Sus scrofa Selenoprotein I (SELENOI)

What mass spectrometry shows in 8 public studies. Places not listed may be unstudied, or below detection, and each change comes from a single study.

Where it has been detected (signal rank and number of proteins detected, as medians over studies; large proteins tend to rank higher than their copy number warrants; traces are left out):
• pancreas — #630 of 6900 (1 study)
• duodenum — #1200 of 3500 (1 study)
• longissimus dorsi muscle — #2000 of 5100 (1 study)
• jejunum — #1900 of 3500 (1 study)
• heart left ventricle — #2200 of 3500 (1 study)
• distal colon — #2100 of 3200 (1 study)
• liver — #2300 of 3700 (2 studies, 1200 to 3500)
• caudate nucleus — #3000 of 5100 (1 study)
• pancreatic ductal organoids — #5000 of 8300 (1 study)

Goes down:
• longissimus dorsi muscle of large-body Lijiang pigs | 6 months vs 0 months old, large-body Lijiang pigs | 3× (n=3)
• longissimus dorsi muscle of small-body Lijiang pigs | 6 months vs 0 months old, small-body Lijiang pigs | 4.7× (n=3)